Title: Mus musculus Small ribosomal subunit protein eS26 (Rps26) [P62855] (entries 1 to 249 of 499)

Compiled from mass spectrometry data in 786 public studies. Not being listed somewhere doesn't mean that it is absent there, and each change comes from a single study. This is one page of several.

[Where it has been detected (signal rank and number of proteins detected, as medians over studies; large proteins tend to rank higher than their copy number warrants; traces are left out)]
MEF cells	#38 of 5100 (1 study)
hematopoietic progenitor cells	#67 of 6600 (1 study)
small cell lung cancer cells	#98 of 5700 (1 study)
C2C12 myoblasts	#60 of 1700 (1 study)
BMA3.1A7 cells	#110 of 5500 (1 study)
cancer-associated fibroblasts	#120 of 5500 (1 study)
forebrain excitatory neurons	#120 of 4700 (1 study)
pancreas	#150 of 7000 (3 studies, 110 to 400)
paw skin	#150 of 6900 (2 studies, 110 to 190)
J774A.1 cells	#110 of 3200 (2 studies, 59 to 160)
head	#150 of 5800 (1 study)
Paneth cells (Mus musculus with Salmonella enterica)	#140 of 4600 (1 study)
Paneth cells	#140 of 4600 (1 study)
Hepa 1-6 cells	#170 of 6100 (2 studies, 18 to 320)
cultured microglia	#190 of 7000 (1 study)
dorsal root ganglion	#220 of 8800 (2 studies, 170 to 270)
Hoxb8 progenitor cells	#160 of 4800 (1 study)
GT1-7 cells	#150 of 3700 (1 study)
CGR8 cells	#190 of 6000 (1 study)
preCFU-E bone marrow progenitors	#170 of 4400 (1 study)
C2C12 cells	#200 of 6100 (2 studies)
small intestine	#220 of 6900 (1 study)
intestinal crypt (Paneth cell-enriched)	#82 of 1000 (1 study)
Pfa1 embryonic fibroblasts	#120 of 1900 (1 study)
stomach	#240 of 8000 (2 studies, 210 to 270)
skin	#140 of 2700 (3 studies, 87 to 210)
γδT17 cells	#210 of 6100 (1 study)
spinal cord macrophages	#260 of 8400 (1 study)
calvarial osteoblasts	#200 of 4800 (1 study)
peritoneal macrophages	#240 of 6800 (1 study)
intestinal epithelial cells	#250 of 7300 (1 study)
embryonic fibroblasts	#210 of 4800 (26 studies, middle half 130 to 590)
immortalized bone marrow-derived macrophages	#200 of 4400 (5 studies, 47 to 220)
proximal colon	#240 of 5900 (1 study)
primary neurons	#230 of 5000 (2 studies, 54 to 400)
lineage-negative bone marrow cells	#210 of 4000 (1 study)
RAW264.7 cells	#230 of 4900 (5 studies, 68 to 920)
bone marrow-derived macrophages (Mus musculus with Mycobacterium avium)	#150 of 2100 (1 study)
primary myoblasts	#240 of 5000 (2 studies, 190 to 290)
bone marrow inflammatory monocytes	#280 of 6700 (1 study)
BV-2 cells	#260 of 6000 (5 studies, 110 to 310)
ileum (Mus musculus with Schistosoma mansoni)	#110 of 1100 (1 study)
muscle stem cells	#270 of 5900 (2 studies, 100 to 440)
embryonic cerebral cortex	#290 of 6200 (2 studies, 140 to 430)
CD8+ T cells	#300 of 6500 (15 studies, middle half 150 to 430)
distal colon	#290 of 6000 (1 study)
prostate	#210 of 3100 (2 studies, 150 to 270)
blood progenitor cells	#350 of 8300 (1 study)
marginal zone B cells	#280 of 4900 (1 study)
cardiac outflow tract	#310 of 6200 (1 study)
tail tendon	#190 of 2300 (1 study)
splenic marginal zone B cells	#280 of 4900 (1 study)
neural progenitor cells	#200 of 2400 (3 studies, 62 to 570)
pluripotent stem cells	#340 of 7000 (1 study)
preMegE bone marrow progenitors	#270 of 4200 (1 study)
tenocytes	#320 of 6200 (1 study)
Hoxb8-derived neutrophils	#260 of 3900 (1 study)
small intestine epithelium	#270 of 4200 (2 studies, 250 to 290)
mammary tumor cells	#220 of 2800 (2 studies, 57 to 380)
iKras PDAC cells	#300 of 5100 (1 study)
AML12 cells	#270 of 4100 (3 studies, 190 to 660)
LSK hematopoietic stem and progenitor cells	#160 of 1500 (1 study)
activated T cells	#200 of 2300 (1 study)
splenic red pulp macrophages	#350 of 6400 (1 study)
cytotoxic T cells	#360 of 6600 (5 studies, 330 to 440)
CLU177 cells	#290 of 4100 (1 study)
intestinal organoids	#310 of 4600 (3 studies, 200 to 520)
C2C12 myotubes	#280 of 3700 (4 studies, 22 to 900)
pancreatic cancer cells	#400 of 7100 (1 study)
Y1 cells	#280 of 3400 (1 study)
mast cells	#390 of 6600 (1 study)
gonadal white adipocytes	#420 of 7600 (1 study)
MutuDC cells	#380 of 6400 (1 study)
LM3 cells	#370 of 5800 (1 study)
alveolar macrophages	#310 of 4000 (1 study)
liver-recruited macrophages	#330 of 4600 (1 study)
granulosa cells	#280 of 3200 (1 study)
macrophages	#370 of 5500 (2 studies, 130 to 610)
posterior presomitic mesoderm	#440 of 7400 (1 study)
lung adenocarcinoma cells	#380 of 5500 (1 study)
CD4+ T cells	#400 of 6100 (9 studies, middle half 270 to 870)
RIL-175 cells	#230 of 1900 (1 study)
IMG microglial cells	#460 of 7700 (2 studies, 280 to 640)
Neuro-2a cells	#380 of 5200 (4 studies, 200 to 2100)
embryonic stem cells	#370 of 4900 (26 studies, middle half 130 to 510)
forepaw	#310 of 3500 (1 study)
leukemia stem cells	#420 of 6100 (2 studies, 250 to 580)
bone marrow	#270 of 2600 (4 studies, 200 to 1600)
anterior presomitic mesoderm	#480 of 7500 (1 study)
naive CD8+ T cells	#380 of 4700 (2 studies, 350 to 410)
AML cells	#420 of 5600 (1 study)
CT26 cells	#260 of 2100 (1 study)
thymus	#500 of 7800 (3 studies, 480 to 1000)
colon (Mus musculus with Citrobacter rodentium)	#390 of 4700 (1 study)
calvaria	#380 of 4600 (1 study)
ileum	#230 of 1600 (3 studies, 100 to 930)
NIH-3T3 cells	#380 of 4100 (10 studies, middle half 250 to 540)
J774A.1 cells (Mus musculus with Mycobacterium smegmatis)	#120 of 430 (1 study)
neural stem cells	#380 of 4000 (3 studies, 160 to 410)
Hoxb8-derived macrophages	#430 of 5100 (2 studies, 370 to 490)
bone marrow-derived macrophages	#400 of 4300 (12 studies, middle half 260 to 990)
bone marrow pro/pre-B cells	#400 of 4200 (1 study)
spermatocytes	#520 of 7000 (1 study)
embryo	#460 of 5400 (2 studies, 210 to 700)
intestinal crypts	#380 of 3800 (2 studies, 200 to 560)
gastruloids	#440 of 5000 (1 study)
peritoneal exudate cells	#430 of 4700 (1 study)
somites	#550 of 7500 (1 study)
femur	#500 of 6200 (1 study)
spleen	#500 of 6100 (11 studies, middle half 250 to 1200)
mIMCD-3 cells	#440 of 4700 (1 study)
pelvis	#510 of 6100 (1 study)
kidney medullary cells	#430 of 4200 (1 study)
induced regulatory T cells	#410 of 3800 (1 study)
visceral adipose tissue	#530 of 6300 (2 studies, 500 to 570)
thoracic aorta	#600 of 7900 (1 study)
reprogrammed hepatocytes	#420 of 3800 (1 study)
round spermatids	#540 of 6100 (2 studies, 440 to 650)
T-cell blasts	#450 of 4100 (1 study)
hippocampal CA pyramidal cell layer	#430 of 3800 (1 study)
retinal progenitor cells	#480 of 4700 (1 study)
blastocyst	#460 of 4200 (5 studies, 180 to 1100)
forearm bone	#570 of 6400 (1 study)
spinal cord stem cell cultures	#640 of 7700 (1 study)
T cells	#520 of 5100 (4 studies, 150 to 1700)
spleen B cells	#560 of 5900 (2 studies, 490 to 630)
3T3-L1 adipocytes	#400 of 3000 (1 study)
Ba/F3 cells	#480 of 4300 (2 studies, 380 to 580)
fetal liver HSPCs	#460 of 3800 (1 study)
immortalized macrophages	#460 of 3400 (2 studies, 340 to 580)
subcutaneous white adipose tissue	#650 of 6900 (2 studies, 570 to 740)
back skin	#480 of 3600 (1 study)
intestinal villus	#260 of 1000 (1 study)
natural killer cells	#540 of 4600 (2 studies, 170 to 920)
oocytes	#480 of 3600 (5 studies, 240 to 570)
microglia	#640 of 6000 (9 studies, middle half 320 to 1400)
Renca cells	#250 of 920 (1 study)
subcutaneous adipose tissue	#660 of 6200 (2 studies, 510 to 810)
hippocampal neurons	#720 of 7300 (2 studies, 240 to 1200)
EpH4 cells	#360 of 1800 (1 study)
cecum	#550 of 4200 (1 study)
bone marrow-derived dendritic cells	#460 of 2900 (2 studies, 210 to 710)
bEnd.3 cells	#630 of 5300 (2 studies, 410 to 840)
MPC3 cells	#430 of 2500 (1 study)
neocortex	#620 of 5100 (1 study)
cortical GFP-negative cells	#550 of 3900 (2 studies, 340 to 770)
glomerulus	#630 of 5100 (4 studies, 220 to 2100)
hepatocytes	#580 of 4200 (4 studies, 160 to 1100)
cornea	#280 of 880 (1 study)
pre-B cells	#530 of 3000 (2 studies, 310 to 750)
intestine	#850 of 7600 (3 studies, 230 to 2200)
blood myeloid cells	#770 of 6000 (1 study)
cortical neurons	#700 of 4900 (9 studies, middle half 380 to 830)
dentate gyrus granule cell layer	#610 of 3700 (1 study)
pulmonary artery smooth muscle cells	#480 of 2200 (1 study)
saliva	#530 of 2700 (1 study)
jejunum	#760 of 5400 (3 studies, 220 to 930)
periodontal ligament	#230 of 500 (1 study)
KP-1 cells	#620 of 3600 (1 study)
neural retina	#820 of 6200 (2 studies, 350 to 1300)
bone marrow monocytes	#670 of 4100 (1 study)
blood plasma	#520 of 2400 (1 study)
hepatocellular carcinoma tumor	#350 of 1100 (1 study)
liver	#730 of 4800 (87 studies, middle half 480 to 1200)
pancreatic islets	#800 of 5500 (7 studies, 190 to 1800)
colon	#620 of 3300 (10 studies, middle half 450 to 660)
colon enterocytes	#420 of 1500 (1 study)
fibroblasts	#870 of 6400 (2 studies, 390 to 1400)
cornea (Mus musculus with Homo sapiens)	#310 of 830 (1 study)
glomerular endothelial cells	#690 of 4000 (1 study)
brainstem	#780 of 5000 (2 studies, 440 to 1100)
left ventricle	#770 of 4900 (4 studies, 550 to 970)
naive CD4+ T cells	#700 of 3800 (3 studies, 320 to 860)
colon crypt stem cells	#450 of 1600 (1 study)
trachea	#410 of 1300 (1 study)
intestinal juice	#220 of 360 (1 study)
right ventricle	#820 of 4900 (3 studies, 720 to 890)
morula	#470 of 1600 (3 studies, 220 to 700)
glomeruli	#1200 of 9700 (1 study)
left atrium	#880 of 5500 (1 study)
cardiomyocytes	#880 of 5500 (3 studies, 260 to 2500)
spinal cord	#680 of 3300 (6 studies, 380 to 1300)
abscess interface (Mus musculus with Staphylococcus aureus)	#580 of 2200 (1 study)
lung	#930 of 5700 (15 studies, middle half 460 to 1300)
sciatic nerve	#990 of 6400 (5 studies, 600 to 1800)
colon absorptive progenitor cells	#500 of 1600 (1 study)
suprachiasmatic nucleus	#480 of 1500 (1 study)
MH22a cells	#980 of 6300 (1 study)
metaphase II oocytes	#500 of 1600 (1 study)
splenic CD4+ T cells	#520 of 1700 (1 study)
germinal vesicle oocytes	#500 of 1600 (1 study)
lymph node T cells	#1100 of 7000 (1 study)
osteoclasts	#740 of 3400 (1 study)
submandibular gland	#790 of 3900 (1 study)
gastrocnemius muscle	#750 of 3400 (4 studies, 590 to 1500)
brown adipose tissue	#810 of 4000 (8 studies, middle half 670 to 1000)
spermatogonia	#1000 of 5900 (2 studies, 300 to 1700)
MII oocytes	#800 of 3800 (4 studies, 340 to 1000)
muscle satellite cells	#680 of 2700 (1 study)
brain endothelial cells	#860 of 4300 (5 studies, 480 to 1800)
hypothalamus	#1000 of 6300 (5 studies, 540 to 3900)
mesangial cells	#780 of 3500 (1 study)
cerebellum	#800 of 3600 (7 studies, 120 to 1100)
lymph node fibroblastic reticular cells	#700 of 2800 (1 study)
mixed forebrain culture	#770 of 3300 (1 study)
pancreatic epithelial cells	#990 of 5400 (1 study)
right atrium	#1000 of 5500 (1 study)
8-cell embryo	#670 of 2400 (3 studies, 520 to 700)
late 1-cell embryo	#1000 of 5200 (2 studies, 940 to 1100)
cortical cultures	#900 of 4200 (1 study)
kidney	#990 of 5100 (23 studies, middle half 700 to 1600)
kidney abscess (Mus musculus with Staphylococcus aureus)	#640 of 2100 (1 study)
B16-F10 cells	#1200 of 7400 (1 study)
neuroblastoma tumor	#1300 of 8200 (2 studies, 1200 to 1400)
preosteoclasts	#1100 of 5600 (1 study)
gastric epithelial cells	#950 of 4400 (1 study)
B cells	#1100 of 6000 (3 studies, 610 to 4500)
bone marrow-derived dendritic cells (Mus musculus with Murine coronavirus)	#730 of 2600 (1 study)
kidney (Mus musculus with Mouse kidney parvovirus)	#660 of 2100 (1 study)
pericytes	#1000 of 5000 (1 study)
cortical cultures (Mus musculus with Human alphaherpesvirus 1)	#930 of 4100 (1 study)
soleus muscle	#1000 of 4800 (5 studies, 430 to 2900)
skeletal muscle fibers	#570 of 1500 (3 studies, 250 to 1000)
testis	#1100 of 5900 (7 studies, 390 to 2600)
RAW264.7 cells (Mus musculus with Streptococcus suis)	#800 of 2800 (1 study)
podocytes	#1100 of 5500 (2 studies, 950 to 1300)
lens	#830 of 3100 (2 studies, 800 to 860)
activated splenocytes	#1100 of 5000 (1 study)
N9 microglia	#1200 of 6300 (1 study)
spleen T cells	#880 of 3300 (1 study)
Purkinje cells	#780 of 2600 (1 study)
epididymal white adipose tissue	#1100 of 4800 (5 studies, 500 to 2000)
quadriceps muscle	#980 of 4000 (3 studies, 330 to 1100)
ovary	#1300 of 6900 (2 studies, 1200 to 1300)
lung tumor-derived cells	#710 of 2000 (1 study)
aorta	#940 of 3600 (5 studies, 770 to 2500)
lung tumor	#1100 of 5000 (2 studies, 1100 to 1200)
colon secretory progenitor cells	#530 of 1100 (1 study)
skeletal muscle	#940 of 3500 (12 studies, middle half 510 to 1000)
cerebrospinal fluid	#850 of 2800 (1 study)
cultured hippocampal neurons	#1100 of 4400 (1 study)
colon tuft cells	#470 of 830 (1 study)
medial prefrontal cortex	#800 of 2400 (1 study)
activated B cells	#1500 of 7800 (2 studies, 280 to 2700)
liver sinusoidal endothelial cells	#1400 of 6500 (1 study)
heart	#1000 of 3700 (29 studies, middle half 670 to 1700)
reticulocytes	#770 of 2000 (1 study)
cerebral cortex	#1200 of 4500 (13 studies, middle half 790 to 1900)
dentate gyrus	#1100 of 3800 (2 studies, 1000 to 1100)